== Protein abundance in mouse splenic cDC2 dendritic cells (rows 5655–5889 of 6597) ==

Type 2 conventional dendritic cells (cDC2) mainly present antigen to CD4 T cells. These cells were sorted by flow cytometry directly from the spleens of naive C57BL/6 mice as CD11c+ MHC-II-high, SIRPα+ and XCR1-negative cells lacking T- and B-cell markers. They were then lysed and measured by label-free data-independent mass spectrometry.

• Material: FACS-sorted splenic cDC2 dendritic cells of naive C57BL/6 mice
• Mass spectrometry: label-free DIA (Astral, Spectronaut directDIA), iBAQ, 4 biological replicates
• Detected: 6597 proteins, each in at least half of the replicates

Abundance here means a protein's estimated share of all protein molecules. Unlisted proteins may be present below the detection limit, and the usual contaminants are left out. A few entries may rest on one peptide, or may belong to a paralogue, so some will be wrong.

• Foxo3 (Forkhead box protein O3); 2.6 ppm
• Tnrc6b (Trinucleotide repeat-containing gene 6B protein); 2.6 ppm, detected in 3 of 4
• Tmem35b (Transmembrane protein 35B); 2.6 ppm, detected in 3 of 4
• N4bp1 (NEDD4-binding protein 1); 2.6 ppm
• Ndufv2 (NADH dehydrogenase [ubiquinone] flavoprotein 2, mitochondrial); 2.6 ppm
• Anapc10 (Anaphase-promoting complex subunit 10); 2.6 ppm, detected in 3 of 4
• Tlr13 (Toll-like receptor 13); 2.6 ppm
• Abhd11 (sn-1-specific diacylglycerol lipase ABHD11); 2.6 ppm
• Lmtk2 (Serine/threonine-protein kinase LMTK2); 2.6 ppm
• Fgl2 (Fibroleukin); 2.6 ppm, detected in 3 of 4
• Sumf2 (Inactive C-alpha-formylglycine-generating enzyme 2); 2.6 ppm
• Plekhm1 (Pleckstrin homology domain-containing family M member 1); 2.6 ppm, detected in 3 of 4
• Ankrd10 (Ankyrin repeat domain-containing protein 10); 2.6 ppm
• Atp2b4 (Plasma membrane calcium-transporting ATPase 4); 2.6 ppm
• Sh2b1 (SH2B adapter protein 1); 2.6 ppm, detected in 3 of 4
• Gramd1b (Protein Aster-B); 2.6 ppm
• Ighv3-6 (Ig heavy chain V region 3-6); 2.6 ppm, detected in 3 of 4
• Sik3 (Serine/threonine-protein kinase SIK3); 2.6 ppm
• Ppp2r3c (Serine/threonine-protein phosphatase 2A regulatory subunit B'' subunit gamma); 2.5 ppm
• Ticam1 (TIR domain-containing adapter molecule 1); 2.5 ppm, detected in 3 of 4
• Cenpi (Centromere protein I); 2.5 ppm, detected in 3 of 4
• Fdx1 (Adrenodoxin, mitochondrial); 2.5 ppm, detected in 2 of 4
• Ccdc91 (Coiled-coil domain-containing protein 91); 2.5 ppm, detected in 3 of 4
• Cpa3 (Mast cell carboxypeptidase A); 2.5 ppm, detected in 2 of 4
• Trim36 (E3 ubiquitin-protein ligase Trim36); 2.5 ppm
• Usp48 (Ubiquitin carboxyl-terminal hydrolase 48); 2.5 ppm
• Ten1 (CST complex subunit TEN1); 2.5 ppm, detected in 3 of 4
• Serpinb5 (Serpin B5); 2.5 ppm, detected in 3 of 4
• Ubr3 (E3 ubiquitin-protein ligase UBR3); 2.5 ppm
• Man2a2 (Alpha-mannosidase 2x); 2.5 ppm
• Ahr (Aryl hydrocarbon receptor); 2.5 ppm
• Fermt2 (Fermitin family homolog 2); 2.5 ppm, detected in 3 of 4
• Pus3 (tRNA pseudouridine(38/39) synthase); 2.5 ppm, detected in 3 of 4
• Calcrl (Calcitonin gene-related peptide type 1 receptor); 2.5 ppm, detected in 3 of 4
• Tcf3 (Transcription factor E2-alpha); 2.5 ppm
• Cdk5rap2 (CDK5 regulatory subunit-associated protein 2); 2.5 ppm
• DSCC1 (Sister chromatid cohesion protein DCC1); 2.5 ppm
• Med8 (Mediator of RNA polymerase II transcription subunit 8); 2.5 ppm, detected in 2 of 4
• Abca3 (Phospholipid-transporting ATPase ABCA3); 2.4 ppm, detected in 3 of 4
• Capn5 (Calpain-5); 2.4 ppm, detected in 3 of 4
• Edem2 (ER degradation-enhancing alpha-mannosidase-like protein 2); 2.4 ppm
• Tex2 (Testis-expressed protein 2); 2.4 ppm
• Med26 (Mediator of RNA polymerase II transcription subunit 26); 2.4 ppm
• Specc1l (Cytospin-A); 2.4 ppm, detected in 3 of 4
• Poglut2 (Protein O-glucosyltransferase 2); 2.4 ppm
• Ireb2 (Iron-responsive element-binding protein 2); 2.4 ppm
• Jakmip1 (Janus kinase and microtubule-interacting protein 1); 2.4 ppm, detected in 3 of 4
• Vps37b (Vacuolar protein sorting-associated protein 37B); 2.4 ppm
• Tagln (Transgelin); 2.4 ppm, detected in 3 of 4
• Brwd3 (Bromodomain and WD repeat-containing protein 3); 2.4 ppm
• Arap2 (Arf-GAP with Rho-GAP domain, ANK repeat and PH domain-containing protein 2); 2.4 ppm
• Tcp11l2 (T-complex protein 11-like protein 2); 2.4 ppm, detected in 3 of 4
• Ubxn2a (UBX domain-containing protein 2A); 2.4 ppm, detected in 3 of 4
• Kdm3a (Lysine-specific demethylase 3A); 2.4 ppm, detected in 3 of 4
• Csnk1e (Casein kinase I isoform epsilon); 2.4 ppm
• Znf318 (Zinc finger protein 318); 2.4 ppm
• Tnfaip2 (Tumor necrosis factor alpha-induced protein 2); 2.4 ppm, detected in 3 of 4
• Igkv5-48 (Immunoglobulin kappa variable 5-48); 2.4 ppm, detected in 2 of 4
• Cd55 (Complement decay-accelerating factor, GPI-anchored); 2.4 ppm, detected in 3 of 4
• Heatr5a (HEAT repeat-containing protein 5A); 2.4 ppm
• Cd274 (Programmed cell death 1 ligand 1); 2.4 ppm, detected in 3 of 4
• Pdf (Peptide deformylase, mitochondrial); 2.4 ppm
• Cox16 (Cytochrome c oxidase assembly protein COX16 homolog, mitochondrial); 2.4 ppm, detected in 3 of 4
• Gpr132 (Probable G-protein coupled receptor 132); 2.4 ppm, detected in 3 of 4
• Itpripl1 (Inositol 1,4,5-trisphosphate receptor-interacting protein-like 1); 2.4 ppm, detected in 3 of 4
• Nsd1 (Histone-lysine N-methyltransferase, H3 lysine-36 specific); 2.4 ppm
• Cenpk (Centromere protein K); 2.4 ppm
• IGHG4 (A0A4E9IgG4); 2.4 ppm
• Zfp36l2 (mRNA decay activator protein ZFP36L2); 2.4 ppm
• Xiap (E3 ubiquitin-protein ligase XIAP); 2.4 ppm
• Tsen15 (tRNA-splicing endonuclease subunit Sen15); 2.4 ppm, detected in 3 of 4
• Atr (Serine/threonine-protein kinase ATR); 2.3 ppm
• Yipf1 (Protein YIPF1); 2.3 ppm, detected in 3 of 4
• Col6a4 (Collagen alpha-4(VI) chain); 2.3 ppm, detected in 3 of 4
• Tmtc3 (Protein O-mannosyl-transferase TMTC3); 2.3 ppm, detected in 3 of 4
• Znf574 (Zinc finger protein 574); 2.3 ppm
• Znf280d (Zinc finger protein 280D); 2.3 ppm
• Mysm1 (Deubiquitinase MYSM1); 2.3 ppm
• Aplf (Aprataxin and PNK-like factor); 2.3 ppm
• Q9CQ90 (Uncharacterized protein C9orf85 homolog); 2.3 ppm, detected in 2 of 4
• Sesn2 (Sestrin-2); 2.3 ppm
• Phf12 (PHD finger protein 12); 2.3 ppm
• Slc35a2 (UDP-galactose translocator); 2.3 ppm
• Hlx (H2.0-like homeobox protein); 2.3 ppm
• Cavin3 (Caveolae-associated protein 3); 2.3 ppm, detected in 3 of 4
• Fkbpl (FK506-binding protein-like); 2.3 ppm, detected in 3 of 4
• Dip2c (B7Dip2c protein); 2.3 ppm
• Abl1 (Tyrosine-protein kinase ABL1); 2.3 ppm
• Pms2 (Mismatch repair endonuclease PMS2); 2.3 ppm
• Slc1a3 (Excitatory amino acid transporter 1); 2.3 ppm, detected in 3 of 4
• Prr12 (Proline-rich protein 12); 2.3 ppm
• Lbp (Lipopolysaccharide-binding protein); 2.3 ppm, detected in 3 of 4
• Tmem38b (Trimeric intracellular cation channel type B); 2.3 ppm
• Tomt (Transmembrane O-methyltransferase homolog); 2.3 ppm, detected in 3 of 4
• Hemgn (Hemogen); 2.3 ppm, detected in 3 of 4
• Ggta1 (N-acetyllactosaminide alpha-1,3-galactosyltransferase); 2.3 ppm, detected in 3 of 4
• Cd7 (T-cell antigen CD7); 2.3 ppm, detected in 3 of 4
• Tmem175 (Endosomal/lysosomal proton channel TMEM175); 2.3 ppm
• Fbxo46 (F-box only protein 46); 2.3 ppm, detected in 3 of 4
• Fastkd2 (FAST kinase domain-containing protein 2, mitochondrial); 2.2 ppm
• Itga5 (Integrin alpha-5); 2.2 ppm, detected in 3 of 4
• Mkrn1 (E3 ubiquitin-protein ligase makorin-1); 2.2 ppm, detected in 2 of 4
• Mtif3 (Translation initiation factor IF-3, mitochondrial); 2.2 ppm, detected in 2 of 4
• Zfyve16 (Zinc finger FYVE domain-containing protein 16); 2.2 ppm
• Panx1 (Pannexin-1); 2.2 ppm, detected in 3 of 4
• Bcam (Basal cell adhesion molecule); 2.2 ppm, detected in 3 of 4
• Fpr2 (Formyl peptide receptor 2); 2.2 ppm, detected in 3 of 4
• Tmem254 (Transmembrane protein 254); 2.2 ppm, detected in 3 of 4
• Map3k8 (Mitogen-activated protein kinase kinase kinase 8); 2.2 ppm
• Fam151a (Protein FAM151A); 2.2 ppm
• Akr1b8 (Aldose reductase-related protein 2); 2.2 ppm, detected in 2 of 4
• Lipt1 (Lipoyl amidotransferase LIPT1, mitochondrial); 2.2 ppm, detected in 3 of 4
• Nars2 (Asparaginyl-tRNA synthetase); 2.2 ppm, detected in 2 of 4
• Rb1cc1 (RB1-inducible coiled-coil protein 1); 2.2 ppm
• Znf687 (Zinc finger protein 687); 2.2 ppm
• Orai2 (Protein orai-2); 2.2 ppm, detected in 3 of 4
• Kat2b (Histone acetyltransferase KAT2B); 2.2 ppm, detected in 3 of 4
• Atf7 (Cyclic AMP-dependent transcription factor ATF-7); 2.2 ppm, detected in 3 of 4
• Nt5dc2 (A0A2I35'-nucleotidase domain containing 2); 2.2 ppm, detected in 3 of 4
• Mefv (Pyrin); 2.2 ppm
• Parva (Alpha-parvin); 2.2 ppm, detected in 3 of 4
• Ankrd11 (Ankyrin repeat domain-containing protein 11); 2.2 ppm
• Mettl21A (Protein N-lysine methyltransferase METTL21A); 2.2 ppm, detected in 3 of 4
• P2ry13 (P2Y purinoceptor 13); 2.2 ppm, detected in 3 of 4
• Tinagl1 (Tubulointerstitial nephritis antigen-like); 2.2 ppm, detected in 3 of 4
• Gab2 (GRB2-associated-binding protein 2); 2.2 ppm, detected in 3 of 4
• Trim27 (Zinc finger protein RFP); 2.2 ppm
• Slc8a1 (Sodium/calcium exchanger 1); 2.2 ppm
• Ndufab1 (Acyl carrier protein, mitochondrial); 2.2 ppm, detected in 3 of 4
• Mug1 (Murinoglobulin-1); 2.2 ppm, detected in 3 of 4
• Ppm1k (Protein phosphatase Mn(2+)-dependent 1K); 2.2 ppm
• Cdc45 (Cell division control protein 45 homolog); 2.2 ppm
• Abcc4 (ATP-binding cassette sub-family C member 4); 2.1 ppm, detected in 3 of 4
• Col1a1 (Collagen alpha-1(I) chain); 2.1 ppm
• Zfc3h1 (B2Zinc finger, C3H1-type containing); 2.1 ppm
• Mast3 (Microtubule-associated serine/threonine-protein kinase 3); 2.1 ppm
• Tyw3 (tRNA wybutosine-synthesizing protein 3 homolog); 2.1 ppm
• Rpgrip1l (Protein fantom); 2.1 ppm
• Zhx1 (Zinc fingers and homeoboxes protein 1); 2.1 ppm
• Afg2b (ATPase family gene 2 protein homolog B); 2.1 ppm
• Irgq (Immunity-related GTPase family Q protein); 2.1 ppm
• Map4k4 (Mitogen-activated protein kinase kinase kinase kinase 4); 2.1 ppm
• Rin2 (Ras and Rab interactor 2); 2.1 ppm
• Dus1l (tRNA-dihydrouridine(16/17) synthase [NAD(P)(+)]-like); 2.1 ppm
• Ttc14 (Tetratricopeptide repeat protein 14); 2.1 ppm
• Lrrc41 (Leucine-rich repeat-containing protein 41); 2.1 ppm, detected in 3 of 4
• Uevld (Ubiquitin-conjugating enzyme E2 variant 3); 2.1 ppm
• Agtrap (Type-1 angiotensin II receptor-associated protein); 2.1 ppm, detected in 2 of 4
• Hdac5 (Histone deacetylase 5); 2.1 ppm
• Focad (Focadhesin); 2.1 ppm, detected in 3 of 4
• Cep350 (Centrosome-associated protein 350); 2.1 ppm
• Hacl1 (2-hydroxyacyl-CoA lyase 1); 2.1 ppm, detected in 3 of 4
• Orm1 (Alpha-1-acid glycoprotein 1); 2.1 ppm, detected in 3 of 4
• Tmem50b (Transmembrane protein 50B); 2.1 ppm, detected in 2 of 4
• Lrg1 (Q91Leucine-rich HEV glycoprotein); 2.1 ppm
• Clps (Colipase); 2.1 ppm, detected in 2 of 4
• Nepro (Nucleolus and neural progenitor protein); 2.1 ppm
• Aven (Cell death regulator Aven); 2.1 ppm, detected in 3 of 4
• Fem1c (Protein fem-1 homolog C); 2.1 ppm, detected in 3 of 4
• Bscl2 (Seipin); 2.1 ppm, detected in 3 of 4
• Oma1 (Metalloendopeptidase OMA1, mitochondrial); 2.1 ppm, detected in 3 of 4
• Fam114a1 (Protein Noxp20); 2 ppm
• Mettl17 (Ribosome assembly protein METTL17, mitochondrial); 2 ppm, detected in 3 of 4
• Il6st (Interleukin-6 receptor subunit beta); 2 ppm
• Stk25 (Serine/threonine-protein kinase 25); 2 ppm
• Rnf146 (E3 ubiquitin-protein ligase RNF146); 2 ppm, detected in 3 of 4
• Fam3a (Protein FAM3A); 2 ppm, detected in 3 of 4
• Pop5 (Ribonuclease P/MRP protein subunit POP5); 2 ppm, detected in 3 of 4
• Snrnp48 (U11/U12 small nuclear ribonucleoprotein 48 kDa protein); 2 ppm
• Polr2l (DNA-directed RNA polymerases I, II, and III subunit RPABC5); 2 ppm, detected in 2 of 4
• Serpinb8 (Serpin B8); 2 ppm, detected in 2 of 4
• Peak1 (Inactive tyrosine-protein kinase PEAK1); 2 ppm, detected in 3 of 4
• Peli1 (E3 ubiquitin-protein ligase pellino homolog 1); 2 ppm, detected in 3 of 4
• Flt3 (Receptor-type tyrosine-protein kinase FLT3); 2 ppm
• Arhgap5 (Rho GTPase-activating protein 5); 2 ppm, detected in 3 of 4
• Mrps18c (Small ribosomal subunit protein bS18m); 2 ppm, detected in 2 of 4
• Pik3ca (Phosphatidylinositol 4,5-bisphosphate 3-kinase catalytic subunit alpha isoform); 2 ppm, detected in 3 of 4
• Tbc1d7 (TBC1 domain family member 7); 2 ppm
• Ripor1 (Rho family-interacting cell polarization regulator 1); 2 ppm
• Paxx (Protein PAXX); 2 ppm, detected in 2 of 4
• Lamb1 (Laminin subunit beta-1); 2 ppm, detected in 3 of 4
• Tti2 (TELO2-interacting protein 2); 2 ppm, detected in 3 of 4
• Jade1 (Protein Jade-1); 2 ppm
• Slc49a4 (Solute carrier family 49 member 4); 2 ppm, detected in 3 of 4
• C2cd2 (C2 domain-containing protein 2); 2 ppm, detected in 3 of 4
• Ift140 (Intraflagellar transport protein 140 homolog); 2 ppm
• Tarbp1 (tRNA (guanosine(18)-2'-O)-methyltransferase TARBP1); 2 ppm
• Drosha (Ribonuclease 3); 2 ppm
• Med13 (Mediator of RNA polymerase II transcription subunit 13); 2 ppm
• Kdm4a (Lysine-specific demethylase 4A); 2 ppm, detected in 3 of 4
• Pole2 (DNA polymerase epsilon subunit 2); 1.9 ppm
• Unkl (Putative E3 ubiquitin-protein ligase UNKL); 1.9 ppm, detected in 3 of 4
• Slc4a7 (Sodium bicarbonate cotransporter 3); 1.9 ppm, detected in 3 of 4
• Ppbp (Q9Chemokine subfamily B Cys-X-Cys); 1.9 ppm, detected in 2 of 4
• Sh3kbp1 (SH3 domain-containing kinase-binding protein 1); 1.9 ppm
• Ccr1 (C-C chemokine receptor type 1); 1.9 ppm, detected in 3 of 4
• C2cd2l (Phospholipid transfer protein C2CD2L); 1.9 ppm
• Q9D9H8 (Mitochondrial protein C2orf69 homolog); 1.9 ppm
• Sec22a (Vesicle-trafficking protein SEC22a); 1.9 ppm, detected in 3 of 4
• Patz1 (POZ (BTB) and AT hook-containing zinc finger 1); 1.9 ppm
• Ly6a (Lymphocyte antigen 6A-2/6E-1); 1.9 ppm, detected in 2 of 4
• Card19 (Caspase recruitment domain-containing protein 19); 1.9 ppm, detected in 2 of 4
• Kat6b (Histone acetyltransferase KAT6B); 1.9 ppm
• Pik3r2 (Phosphatidylinositol 3-kinase regulatory subunit beta); 1.9 ppm
• Kctd18 (E0Potassium channel tetramerisation domain containing 18); 1.9 ppm, detected in 3 of 4
• Gnb4 (Guanine nucleotide-binding protein subunit beta-4); 1.9 ppm, detected in 3 of 4
• Cep78 (Centrosomal protein of 78 kDa); 1.9 ppm
• Cenpm (Centromere protein M); 1.9 ppm, detected in 3 of 4
• Bfar (Bifunctional apoptosis regulator); 1.9 ppm
• Ikbke (Inhibitor of nuclear factor kappa-B kinase subunit epsilon); 1.9 ppm, detected in 3 of 4
• Mettl15 (12S rRNA N(4)-cytidine methyltransferase METTL15); 1.9 ppm
• Lrrc14 (Leucine-rich repeat-containing protein 14); 1.9 ppm, detected in 3 of 4
• Spindoc (Spindlin interactor and repressor of chromatin-binding protein); 1.9 ppm
• C4b (Complement C4-B); 1.9 ppm, detected in 3 of 4
• Ly6g (Lymphocyte antigen 6G); 1.9 ppm, detected in 2 of 4
• Pfkfb2 (6-phosphofructo-2-kinase/fructose-2,6-bisphosphatase 2); 1.9 ppm, detected in 3 of 4
• Gstm4 (Glutathione S-transferase Mu 4); 1.9 ppm, detected in 3 of 4
• Ppp1r12b (Protein phosphatase 1 regulatory subunit 12B); 1.9 ppm
• Ndor1 (NADPH-dependent diflavin oxidoreductase 1); 1.9 ppm, detected in 2 of 4
• Slc35a1 (CMP-sialic acid transporter); 1.9 ppm
• Rnaseh2c (Ribonuclease H2 subunit C); 1.9 ppm, detected in 2 of 4
• Zkscan3 (Zinc finger protein with KRAB and SCAN domains 3); 1.8 ppm, detected in 3 of 4
• Prrc2b (Protein PRRC2B); 1.8 ppm
• Uba52 (Ubiquitin-ribosomal protein eL40 fusion protein); 1.8 ppm, detected in 2 of 4
• Glrx5 (Glutaredoxin-related protein 5, mitochondrial); 1.8 ppm, detected in 3 of 4
• Rusc1 (AP-4 complex accessory subunit RUSC1); 1.8 ppm
• Gon4l (GON-4-like protein); 1.8 ppm
• Pcgf6 (Polycomb group RING finger protein 6); 1.8 ppm, detected in 3 of 4
• Neurl3 (E3 ubiquitin-protein ligase NEURL3); 1.8 ppm, detected in 2 of 4
• Glyctk (Glycerate kinase); 1.8 ppm
• Khk (Ketohexokinase); 1.8 ppm, detected in 3 of 4
• Siae (Sialate O-acetylesterase); 1.8 ppm, detected in 3 of 4
• Brpf3 (Bromodomain and PHD finger-containing protein 3); 1.8 ppm
• Ubxn2b (UBX domain-containing protein 2B); 1.8 ppm, detected in 3 of 4
• Znf48 (Zinc finger protein 48); 1.8 ppm, detected in 3 of 4